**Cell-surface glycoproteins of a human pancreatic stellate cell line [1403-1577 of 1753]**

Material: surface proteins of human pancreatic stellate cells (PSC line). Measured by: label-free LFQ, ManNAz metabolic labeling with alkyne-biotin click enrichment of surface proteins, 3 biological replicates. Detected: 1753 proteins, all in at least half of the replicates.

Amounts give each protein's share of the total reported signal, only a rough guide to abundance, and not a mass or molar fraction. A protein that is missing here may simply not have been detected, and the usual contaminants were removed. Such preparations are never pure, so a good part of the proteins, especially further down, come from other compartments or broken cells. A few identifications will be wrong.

| rank | gene | protein | abundance (ppm) | seen in | annotated in |
| --- | --- | --- | --- | --- | --- |
| 1403 | BCAP31 | B-cell receptor-associated protein 31 | 19 | 3/3 | endoplasmic reticulum |
| 1404 | GART | Trifunctional purine biosynthetic protein adenosine-3 | 18 | 3/3 |  |
| 1405 | CARMIL1 | F-actin-uncapping protein LRRC16A | 18 | 3/3 | cytoplasm and cytoskeleton |
| 1406 | AAK1 | AP2-associated protein kinase 1 | 18 | 3/3 | cell membrane and membrane |
| 1407 | FNDC3B | Fibronectin type III domain-containing protein 3B | 18 | 3/3 | membrane |
| 1408 | SNAP23 | Synaptosomal-associated protein 23 | 18 | 3/3 | cell membrane and synapse |
| 1409 | IQSEC1 | IQ motif and SEC7 domain-containing protein 1 | 18 | 3/3 | cytoplasm and nucleus |
| 1410 | SERPINB7 | Serpin B7 | 18 | 3/3 | cytoplasm |
| 1411 | UGP2 | UTP--glucose-1-phosphate uridylyltransferase | 18 | 3/3 | cytoplasm |
| 1412 | SNRPN/SNRPB | Small nuclear ribonucleoprotein-associated protein N | 18 | 3/3 | nucleus |
| 1413 | XXYLT1 | Xyloside xylosyltransferase 1 | 18 | 3/3 | endoplasmic reticulum |
| 1414 | ARMCX3 | Armadillo repeat-containing X-linked protein 3 | 18 | 3/3 | mitochondrion and cytoplasm |
| 1415 | NF1 | Neurofibromin | 18 | 3/3 | nucleus and nucleolus |
| 1416 | ARFIP1 | Arfaptin-1 | 18 | 3/3 | Golgi |
| 1417 | VDAC1 | Non-selective voltage-gated ion channel VDAC1 | 18 | 3/3 | mitochondrion and cell membrane |
| 1418 | LRFN4 | Leucine-rich repeat and fibronectin type-III domain-containing protein 4 | 18 | 3/3 | membrane |
| 1419 | TRAM2 | Translocating chain-associated membrane protein 2 | 18 | 3/3 | membrane |
| 1420 | DHRS1 | Dehydrogenase/reductase SDR family member 1 | 18 | 3/3 | endoplasmic reticulum |
| 1421 | RPL35A | Large ribosomal subunit protein eL33 | 18 | 3/3 | cytoplasm |
| 1422 | OSBPL9 | Oxysterol-binding protein-related protein 9 | 18 | 3/3 | late endosome membrane and Golgi |
| 1423 | LGALS8 | Galectin-8 | 18 | 3/3 | cytoplasmic vesicle and cytoplasm |
| 1424 | PPA1 | Inorganic pyrophosphatase | 18 | 3/3 | cytoplasm |
| 1425 | TMCO1 | Calcium load-activated calcium channel | 18 | 3/3 | endoplasmic reticulum and Golgi |
| 1426 | IPO4 | Importin-4 | 17 | 3/3 | cytoplasm and nucleus |
| 1427 | SEMA4B | Semaphorin-4B | 17 | 3/3 | membrane |
| 1428 | ITCH | E3 ubiquitin-protein ligase Itchy homolog | 17 | 3/3 | cell membrane and cytoplasm |
| 1429 | UBXN8 | UBX domain-containing protein 8 | 17 | 3/3 | endoplasmic reticulum |
| 1430 | PFN1 | Profilin-1 | 17 | 3/3 | cytoplasm and cytoskeleton |
| 1431 | SLC9A7 | Sodium/hydrogen exchanger 7 | 17 | 3/3 | Golgi and recycling endosome membrane |
| 1432 | RAB8A | Ras-related protein Rab-8A | 17 | 3/3 | cell membrane and Golgi |
| 1433 | EIF1/EIF1B | Eukaryotic translation initiation factor 1 | 17 | 3/3 | cytoplasm |
| 1434 | RHOT1 | Mitochondrial Rho GTPase 1 | 17 | 3/3 | mitochondrion |
| 1435 | TAB2 | TGF-beta-activated kinase 1 and MAP3K7-binding protein 2 | 17 | 3/3 | membrane and endosome membrane |
| 1436 | MED15 | Mediator of RNA polymerase II transcription subunit 15 | 17 | 3/3 | cytoplasm and nucleus |
| 1437 | SCO1 | Protein SCO1 homolog, mitochondrial | 17 | 3/3 | mitochondrion |
| 1438 | PRSS12 | Neurotrypsin | 17 | 3/3 | secreted |
| 1439 | TTC28 | Tetratricopeptide repeat protein 28 | 17 | 3/3 | cytoplasm and cytoskeleton |
| 1440 | RPS26/RPS26P11 | Small ribosomal subunit protein eS26 | 17 | 3/3 | cytoplasm and cytosol |
| 1441 | GAS6 | Growth arrest-specific protein 6 | 17 | 3/3 | secreted |
| 1442 | SPTLC1 | Serine palmitoyltransferase 1 | 17 | 3/3 | endoplasmic reticulum |
| 1443 | TUBGCP2 | Gamma-tubulin complex component 2 | 17 | 3/3 | cytoplasm and cytoskeleton |
| 1444 | CRTC3 | CREB-regulated transcription coactivator 3 | 17 | 3/3 | nucleus and cytoplasm |
| 1445 | IMMT | MICOS complex subunit MIC60 | 16 | 3/3 | mitochondrion |
| 1446 | DST | Dystonin | 16 | 3/3 | cytoplasm and cytoskeleton |
| 1447 | TOM1L2 | TOM1-like protein 2 | 16 | 3/3 |  |
| 1448 | SLC27A4 | Long-chain fatty acid transport protein 4 | 16 | 3/3 | endoplasmic reticulum |
| 1449 | DNAJA1 | DnaJ homolog subfamily A member 1 | 16 | 3/3 | membrane and cytoplasm |
| 1450 | TANC1 | Protein TANC1 | 16 | 3/3 | postsynaptic density |
| 1451 | B4GALT1 | Beta-1,4-galactosyltransferase 1 | 16 | 3/3 | Golgi and cell membrane |
| 1452 | STK24 | Serine/threonine-protein kinase 24 | 16 | 3/3 | cytoplasm and nucleus |
| 1453 | MAIP1 | m-AAA protease-interacting protein 1, mitochondrial | 16 | 3/3 | mitochondrion |
| 1454 | TMEM43 | Transmembrane protein 43 | 16 | 3/3 | endoplasmic reticulum and nucleus |
| 1455 | MMP2 | 72 kDa type IV collagenase | 16 | 3/3 | secreted and extracellular space |
| 1456 | LRIG3 | Leucine-rich repeats and immunoglobulin-like domains protein 3 | 16 | 3/3 | cell membrane and cytoplasmic vesicle membrane |
| 1457 | MYO10 | Unconventional myosin-X | 16 | 3/3 | cytoplasm and cytosol |
| 1458 | USP30 | Ubiquitin carboxyl-terminal hydrolase 30 | 16 | 3/3 | mitochondrion |
| 1459 | GALK1 | Galactokinase | 16 | 3/3 |  |
| 1460 | ADGRG2 | Adhesion G-protein coupled receptor G2 | 16 | 3/3 | apical cell membrane |
| 1461 | RALB | Ras-related protein Ral-B | 16 | 3/3 | cell membrane and midbody |
| 1462 | LPCAT4 | Lysophospholipid acyltransferase LPCAT4 | 16 | 3/3 | endoplasmic reticulum |
| 1463 | EPHB6 | Ephrin type-B receptor 6 | 16 | 3/3 | membrane and secreted |
| 1464 | CCDC124 | Coiled-coil domain-containing protein 124 | 16 | 3/3 | cytoplasm and cytoskeleton |
| 1465 | GPD2 | Glycerol-3-phosphate dehydrogenase, mitochondrial | 16 | 3/3 | mitochondrion |
| 1466 | UNC45A | Protein unc-45 homolog A | 16 | 3/3 | cytoplasm and perinuclear region |
| 1467 | COL3A1 | Collagen alpha-1(III) chain | 16 | 3/3 | secreted and extracellular space |
| 1468 | TOR1AIP2 | Torsin-1A-interacting protein 2 | 16 | 3/3 | endoplasmic reticulum and nucleus |
| 1469 | CASK | Peripheral plasma membrane protein CASK | 15 | 3/3 | nucleus and cytoplasm |
| 1470 | GBE1 | 1,4-alpha-glucan-branching enzyme | 15 | 3/3 |  |
| 1471 | ATP11C | Phospholipid-transporting ATPase IG | 15 | 3/3 | cell membrane and endoplasmic reticulum |
| 1472 | NPC1 | NPC intracellular cholesterol transporter 1 | 15 | 3/3 | late endosome membrane and lysosome |
| 1473 | PIK3R4 | Phosphoinositide 3-kinase regulatory subunit 4 | 15 | 3/3 | late endosome and cytoplasmic vesicle |
| 1474 | ARL6IP5 | PRA1 family protein 3 | 15 | 3/3 | endoplasmic reticulum and cell membrane |
| 1475 | GIGYF1 | GRB10-interacting GYF protein 1 | 15 | 3/3 |  |
| 1476 | IL4R | Interleukin-4 receptor subunit alpha | 15 | 3/3 | cell membrane and secreted |
| 1477 | NIPSNAP2 | Protein NipSnap homolog 2 | 15 | 2/3 | mitochondrion |
| 1478 | VPS35 | Vacuolar protein sorting-associated protein 35 | 15 | 3/3 | cytoplasm and membrane |
| 1479 | NRG1 | Pro-neuregulin-1, membrane-bound isoform | 15 | 3/3 | cell membrane and secreted |
| 1480 | GDPD5 | Glycerophosphodiester phosphodiesterase domain-containing protein 5 | 15 | 3/3 | endomembrane system and cytoplasm |
| 1481 | STIP1 | Stress-induced-phosphoprotein 1 | 15 | 3/3 | cytoplasm and nucleus |
| 1482 | CYBC1 | Cytochrome b-245 chaperone 1 | 15 | 3/3 | endoplasmic reticulum |
| 1483 | CDC42EP1 | Cdc42 effector protein 1 | 15 | 3/3 | endomembrane system and cytoplasm |
| 1484 | UFL1 | E3 UFM1-protein ligase 1 | 15 | 3/3 | endoplasmic reticulum and cytoplasm |
| 1485 | MTDH | Protein LYRIC | 15 | 3/3 | endoplasmic reticulum and nucleus |
| 1486 | ASNS | Asparagine synthetase [glutamine-hydrolyzing] | 15 | 3/3 |  |
| 1487 | YARS1 | Tyrosine--tRNA ligase, cytoplasmic | 15 | 3/3 | cytoplasm and nucleus |
| 1488 | DNAJC7 | DnaJ homolog subfamily C member 7 | 15 | 3/3 | cytoplasm and nucleus |
| 1489 | TAOK3 | Serine/threonine-protein kinase TAO3 | 15 | 3/3 | cytoplasm and cell membrane |
| 1490 | AP3B1 | AP-3 complex subunit beta-1 | 15 | 3/3 | cytoplasmic vesicle and clathrin-coated vesicle membrane |
| 1491 | CHPF2 | Chondroitin sulfate glucuronyltransferase | 15 | 3/3 | Golgi |
| 1492 | SCD | Stearoyl-CoA desaturase | 15 | 3/3 | endoplasmic reticulum |
| 1493 | UBAP2L | Ubiquitin-associated protein 2-like | 15 | 3/3 | nucleus and chromosome |
| 1494 | ABCB10 | ATP-binding cassette sub-family B member 10, mitochondrial | 15 | 3/3 | mitochondrion |
| 1495 | EIF2S3/EIF2S3B | Eukaryotic translation initiation factor 2 subunit 3 | 15 | 3/3 | cytoplasm and cytosol |
| 1496 | PRKCA/PRKCB | Protein kinase C alpha type | 14 | 3/3 | cytoplasm and cell membrane |
| 1497 | OCIAD2 | OCIA domain-containing protein 2 | 14 | 3/3 | endosome and mitochondrion |
| 1498 | GLI2 | Zinc finger protein GLI2 | 14 | 3/3 | nucleus and cytoplasm |
| 1499 | CPS1 | Carbamoyl-phosphate synthase [ammonia], mitochondrial | 14 | 3/3 | mitochondrion and nucleus |
| 1500 | HSPA1B/HSPA1A | Heat shock 70 kDa protein 1B | 14 | 3/3 | cytoplasm and cytoskeleton |
| 1501 | CPNE1 | Copine-1 | 14 | 3/3 | nucleus and cytoplasm |
| 1502 | PSMB1 | Proteasome subunit beta type-1 | 14 | 3/3 | cytoplasm and nucleus |
| 1503 | IDH3A | Isocitrate dehydrogenase [NAD] subunit alpha, mitochondrial | 14 | 3/3 | mitochondrion |
| 1504 | MBOAT2 | Membrane-bound glycerophospholipid O-acyltransferase 2 | 14 | 3/3 | endoplasmic reticulum |
| 1505 | SLC46A1 | Proton-coupled folate transporter | 14 | 3/3 | cell membrane and apical cell membrane |
| 1506 | DNM1L | Dynamin-1-like protein | 14 | 3/3 | cytoplasm and cytosol |
| 1507 | ZFYVE21 | Zinc finger FYVE domain-containing protein 21 | 14 | 3/3 | cell junction and focal adhesion |
| 1508 | CSTB | Cystatin-B | 14 | 3/3 | cytoplasm and nucleus |
| 1509 | HNRNPH2 | Heterogeneous nuclear ribonucleoprotein H2 | 14 | 3/3 | nucleus and nucleoplasm |
| 1510 | DIS3 | Exosome complex exonuclease RRP44 | 14 | 3/3 | cytoplasm and nucleus |
| 1511 | YWHAG | 14-3-3 protein gamma | 14 | 3/3 | cytoplasm and cytosol |
| 1512 | YWHAH | 14-3-3 protein eta | 14 | 3/3 |  |
| 1513 | ATP5F1B | ATP synthase F(1) complex subunit beta, mitochondrial | 14 | 3/3 | mitochondrion |
| 1514 | LMO7 | LIM domain only protein 7 | 14 | 3/3 |  |
| 1515 | MYL12A/MYL12B | Myosin regulatory light chain 12A | 14 | 3/3 |  |
| 1516 | FOCAD | Focadhesin | 14 | 3/3 | cell junction and focal adhesion |
| 1517 | LRRC40 | Leucine-rich repeat-containing protein 40 | 14 | 3/3 |  |
| 1518 | ANGPT1 | Angiopoietin-1 | 13 | 3/3 | secreted |
| 1519 | TMEM62 | Transmembrane protein 62 | 13 | 3/3 | membrane |
| 1520 | TTL | Tubulin--tyrosine ligase | 13 | 3/3 |  |
| 1521 | ANXA4 | Annexin A4 | 13 | 3/3 | zymogen granule membrane |
| 1522 | MYO9A | Unconventional myosin-IXa | 13 | 3/3 | membrane and cytoplasm |
| 1523 | SGPL1 | Sphingosine-1-phosphate lyase 1 | 13 | 3/3 | endoplasmic reticulum |
| 1524 | HOOK3 | Protein Hook homolog 3 | 13 | 3/3 | cytoplasm and cytoskeleton |
| 1525 | EPG5 | Ectopic P granules protein 5 homolog | 13 | 3/3 | cytoplasm and perinuclear region |
| 1526 | PSMD5 | 26S proteasome non-ATPase regulatory subunit 5 | 13 | 3/3 |  |
| 1527 | SV2A | Synaptic vesicle glycoprotein 2A | 13 | 2/3 | presynapse and cytoplasmic vesicle |
| 1528 | DNAJC1 | DnaJ homolog subfamily C member 1 | 13 | 3/3 | endoplasmic reticulum and nucleus |
| 1529 | DNAJC13 | DnaJ homolog subfamily C member 13 | 13 | 3/3 | early endosome and early endosome membrane |
| 1530 | SLC1A3 | Excitatory amino acid transporter 1 | 13 | 3/3 | cell membrane |
| 1531 | SCAMP1 | Secretory carrier-associated membrane protein 1 | 13 | 3/3 | Golgi and recycling endosome membrane |
| 1532 | CEMIP | Cell migration-inducing and hyaluronan-binding protein | 13 | 3/3 | nucleus and cytoplasm |
| 1533 | ITM2B | Integral membrane protein 2B | 13 | 3/3 | Golgi and cell membrane |
| 1534 | NAALAD2 | N-acetylated-alpha-linked acidic dipeptidase 2 | 13 | 3/3 | cell membrane |
| 1535 | FAM98A | Protein FAM98A | 13 | 3/3 |  |
| 1536 | RCC2 | Protein RCC2 | 13 | 3/3 | nucleus and nucleolus |
| 1537 | PCDHGB7/PCDHGB6 | Protocadherin gamma-B7 | 13 | 3/3 | cell membrane |
| 1538 | TNS2 | Tensin-2 | 13 | 3/3 | cell junction and focal adhesion |
| 1539 | PLEKHO2 | Pleckstrin homology domain-containing family O member 2 | 13 | 3/3 |  |
| 1540 | TOLLIP | Toll-interacting protein | 12 | 3/3 | cytoplasm and endosome |
| 1541 | SLC27A1 | Long-chain fatty acid transport protein 1 | 12 | 3/3 | cell membrane and endomembrane system |
| 1542 | DPAGT1 | UDP-N-acetylglucosamine--dolichyl-phosphate N-acetylglucosaminephosphotransferase | 12 | 3/3 | endoplasmic reticulum |
| 1543 | COPG2 | Coatomer subunit gamma-2 | 12 | 3/3 | cytoplasm and cytosol |
| 1544 | WFS1 | Wolframin | 12 | 3/3 | endoplasmic reticulum and cytoplasmic vesicle |
| 1545 | SPATS2L | SPATS2-like protein | 12 | 3/3 | cytoplasm and nucleus |
| 1546 | DARS1 | Aspartate--tRNA ligase, cytoplasmic | 12 | 3/3 | cytoplasm and cytosol |
| 1547 | EPHB3 | Ephrin type-B receptor 3 | 12 | 3/3 | cell membrane and cell projection |
| 1548 | DDX42 | ATP-dependent RNA helicase DDX42 | 12 | 3/3 | cytoplasm and nucleus |
| 1549 | PKN2 | Serine/threonine-protein kinase N2 | 12 | 3/3 | cytoplasm and nucleus |
| 1550 | XPO7/RANBP17 | Exportin-7 | 12 | 3/3 | cytoplasm and nucleus |
| 1551 | MCM3 | DNA replication licensing factor MCM3 | 12 | 3/3 | nucleus and chromosome |
| 1552 | MRI1 | Methylthioribose-1-phosphate isomerase | 12 | 3/3 | nucleus and cytoplasm |
| 1553 | PDIA5 | Protein disulfide-isomerase A5 | 12 | 3/3 | endoplasmic reticulum |
| 1554 | FDFT1 | Squalene synthase | 12 | 3/3 | endoplasmic reticulum |
| 1555 | LGR4 | Leucine-rich repeat-containing G-protein coupled receptor 4 | 12 | 3/3 | cell membrane |
| 1556 | WBP1L | WW domain binding protein 1-like | 12 | 3/3 | membrane |
| 1557 | PRDX4 | Peroxiredoxin-4 | 12 | 3/3 | cytoplasm and endoplasmic reticulum |
| 1558 | SLC38A10 | Solute carrier family 38 member 10 | 12 | 3/3 | membrane |
| 1559 | MAP7D1 | MAP7 domain-containing protein 1 | 12 | 3/3 | cytoplasm and cytoskeleton |
| 1560 | SFXN5 | Sideroflexin-5 | 12 | 3/3 | mitochondrion |
| 1561 | SYNPO2 | Synaptopodin-2 | 12 | 3/3 | nucleus and cytoplasm |
| 1562 | SDCBP | Syntenin-1 | 12 | 3/3 | cell junction and focal adhesion |
| 1563 | FAM120B | Constitutive coactivator of peroxisome proliferator-activated receptor gamma | 12 | 3/3 | nucleus |
| 1564 | VPS39 | Vam6/Vps39-like protein | 12 | 3/3 | cytoplasm and lysosome |
| 1565 | AGPAT5 | 1-acyl-sn-glycerol-3-phosphate acyltransferase epsilon | 12 | 3/3 | endoplasmic reticulum and nucleus |
| 1566 | PRRC2B | Protein PRRC2B | 11 | 3/3 |  |
| 1567 | PTDSS1 | Phosphatidylserine synthase 1 | 11 | 3/3 | endoplasmic reticulum |
| 1568 | DAB2 | Disabled homolog 2 | 11 | 3/3 | cytoplasm and cytoplasmic vesicle |
| 1569 | FARP1 | FERM, ARHGEF and pleckstrin domain-containing protein 1 | 11 | 3/3 | cell membrane and synapse |
| 1570 | TPM1 | Tropomyosin alpha-1 chain | 11 | 3/3 | cytoplasm and cytoskeleton |
| 1571 | NAPA/NAPB | Alpha-soluble NSF attachment protein | 11 | 3/3 | cell membrane |
| 1572 | CPEB4 | Cytoplasmic polyadenylation element-binding protein 4 | 11 | 3/3 | cytoplasm and cell projection |
| 1573 | P4HA1 | Prolyl 4-hydroxylase subunit alpha-1 | 11 | 3/3 | endoplasmic reticulum |
| 1574 | EP300 | Histone acetyltransferase p300 | 11 | 3/3 | cytoplasm and nucleus |
| 1575 | TBRG4 | FAST kinase domain-containing protein 4 | 11 | 3/3 | mitochondrion |
| 1576 | GGCT | Gamma-glutamylcyclotransferase | 11 | 2/3 |  |
| 1577 | GPR161 | G-protein coupled receptor 161 | 11 | 3/3 | cell projection and cilium membrane |